# Drosophila melanogaster peng Protein penguin

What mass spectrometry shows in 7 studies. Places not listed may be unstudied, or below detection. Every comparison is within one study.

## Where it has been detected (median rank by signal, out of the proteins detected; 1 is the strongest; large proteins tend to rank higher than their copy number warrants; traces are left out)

* S2R+ cells [rank 2200 of 4200 (1 study)]
* larva [rank 2700 of 5000 (1 study)]
* prepupa [rank 3500 of 6900 (1 study)]

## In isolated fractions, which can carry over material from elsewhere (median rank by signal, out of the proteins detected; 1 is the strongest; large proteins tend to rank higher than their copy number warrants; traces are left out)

* Kc167 cells, nucleus [rank 230 of 3600 (1 study)]
* L2-4 cells, final pellet [rank 400 of 3300 (1 study)]
* S2 cells, lipid droplets [rank 750 of 4100 (1 study)]
* embryo, nucleus [rank 810 of 3600 (1 study)]
* L2-4 cells, chromatin [rank 910 of 3400 (1 study)]

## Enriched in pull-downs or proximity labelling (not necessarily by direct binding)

* oligo-dT polyA+ RNA pull-downs from Drosophila S2 cells | UV crosslinked vs non-crosslinked | 3.2-fold (n=3)